**Drosophila melanogaster mEFG1 – Elongation factor G, mitochondrial**

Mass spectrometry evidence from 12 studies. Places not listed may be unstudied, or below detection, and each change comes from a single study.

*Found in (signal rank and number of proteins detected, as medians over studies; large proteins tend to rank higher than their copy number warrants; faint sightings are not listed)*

flight muscle	rank 540 of 2200 (1 study)
whole body	rank 1200 of 4900 (2 studies, 1100 to 1400)
head	rank 1500 of 5300 (3 studies, 1200 to 1500)
testis	rank 2500 of 5700 (1 study)
S2R+ cells	rank 2200 of 4200 (1 study)
larva	rank 2500 of 5100 (2 studies, 2500 to 2600)
prepupa	rank 3200 of 6900 (1 study)

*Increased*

dissected guts of adult female Drosophila melanogaster; P. entomophila infection (16 h) vs uninfected: 1.6× (n=5)
Drosophila S2R+ cells; Fl(2)d knockdown vs lacZ control knockdown: 1.9× (n=4)
Drosophila S2R+ cells; Virilizer knockdown vs lacZ control knockdown: 1.8× (n=4)

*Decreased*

midguts of w1118 Drosophila melanogaster animals; 0 h RPF vs -4 h RPF: 5.2× (n=4)

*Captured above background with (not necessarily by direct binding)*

oligo-dT polyA+ RNA pull-downs from Drosophila S2 cells; UV crosslinked vs non-crosslinked: 8.9× (n=3)
oligo-dT polyA+ RNA pull-downs from Drosophila S2 cells; formaldehyde crosslinked vs non-crosslinked: 19× (n=3)